Glycine max GLYMA_08G211700 Phospholipase D [A0A0R0IQ92]

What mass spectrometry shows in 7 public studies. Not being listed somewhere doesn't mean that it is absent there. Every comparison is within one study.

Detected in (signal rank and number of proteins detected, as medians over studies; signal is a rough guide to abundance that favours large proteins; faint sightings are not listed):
* root [#78 of 5500 (1 study)]
* leaf [#250 of 4500 (2 studies, 220 to 280)]
* radicle [#260 of 3100 (1 study)]
* alternative protein food [#360 of 4300 (1 study)]
* miso (microbial community with Glycine max) [#210 of 1200 (1 study)]
* seed [#430 of 3500 (1 study)]
* tofu [#280 of 1300 (1 study)]
* tempeh (microbial community with Glycine max) [#470 of 1100 (1 study)]

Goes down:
* low phosphate vs high phosphate, in first trifoliate leaves of soybean (Williams 82) seedlings grown hydroponically: 1.8-fold (n=3)